**Ig-like domain-containing protein (LOC104968484), Bos taurus [A0A3Q1M458]**

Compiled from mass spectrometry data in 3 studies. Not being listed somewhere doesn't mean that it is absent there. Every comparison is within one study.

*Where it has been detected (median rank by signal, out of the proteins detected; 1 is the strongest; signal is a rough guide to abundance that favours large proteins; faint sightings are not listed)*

- blood plasma — rank 57 of 180 (1 study)
- milk — rank 280 of 400 (1 study)

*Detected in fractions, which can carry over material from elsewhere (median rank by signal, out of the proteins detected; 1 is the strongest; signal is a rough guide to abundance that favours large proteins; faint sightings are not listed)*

- milk, extracellular vesicles — rank 130 of 490 (1 study)